## At1g56000 AT1G56000 protein in Arabidopsis thaliana [AT1G56000]

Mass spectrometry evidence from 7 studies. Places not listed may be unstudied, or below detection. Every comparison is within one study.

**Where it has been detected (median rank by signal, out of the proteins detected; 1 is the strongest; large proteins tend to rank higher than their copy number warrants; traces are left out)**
• seed — rank 3300 of 7800 (1 study)
• whole plant — rank 3500 of 7500 (2 studies, 2800 to 4200)
• seedling — rank 3400 of 6300 (3 studies, 3300 to 3600)

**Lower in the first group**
• Arabidopsis thaliana Col-0 plants | carbon starvation vs control with carbon | 2.6-fold (n=4)